**STIM1, Stromal interaction molecule 1, Sus scrofa**

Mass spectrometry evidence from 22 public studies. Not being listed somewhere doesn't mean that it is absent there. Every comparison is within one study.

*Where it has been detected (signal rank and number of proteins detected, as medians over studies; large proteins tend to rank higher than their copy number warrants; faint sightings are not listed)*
  distal colon [rank 770 of 3200 (1 study)]
  pancreatic ductal organoids [rank 1200 of 8300 (1 study)]
  cecum [rank 820 of 3500 (1 study)]
  skeletal muscle [rank 390 of 780 (1 study)]
  longissimus dorsi muscle [rank 1000 of 5100 (1 study)]
  IPEC-J2 cells [rank 680 of 2000 (1 study)]
  blood plasma [rank 530 of 1000 (1 study)]
  IPEC-J2 cells (Sus scrofa with Salmonella enterica) [rank 820 of 2100 (1 study)]
  endometrium [rank 1400 of 5100 (1 study)]
  anterior pituitary cells [rank 1500 of 6400 (1 study)]
  proximal colon [rank 1200 of 3500 (1 study)]
  peripheral blood mononuclear cells [rank 1100 of 2800 (1 study)]
  lung [rank 1700 of 6100 (1 study)]
  vocal fold [rank 860 of 1600 (1 study)]
  liver [rank 1700 of 5600 (1 study)]
  duodenum [rank 1300 of 3500 (1 study)]
  skeletal muscle [rank 1400 of 3000 (1 study)]
  fermented sausage (Sus scrofa with Lactococcus lactis) [rank 1100 of 1900 (1 study)]
  lung [rank 2000 of 4600 (1 study)]
  granulosa cells [rank 1800 of 3700 (2 studies, 1300 to 2300)]
  jejunum [rank 1800 of 3500 (1 study)]
  kidney [rank 1800 of 3300 (1 study)]
  ileum [rank 1900 of 3300 (1 study)]
  stomach pylorus [rank 1900 of 3000 (1 study)]
  pituitary gland [rank 3000 of 6400 (1 study)]
  pancreas [rank 3100 of 6500 (2 studies, 2200 to 4000)]
  cerebral cortex [rank 2600 of 4600 (1 study)]
  caudate nucleus [rank 2900 of 5100 (1 study)]

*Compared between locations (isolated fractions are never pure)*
  jejunum vs proximal colon, in gastrointestinal mucus of adult pig: 1.4-fold lower (n=3)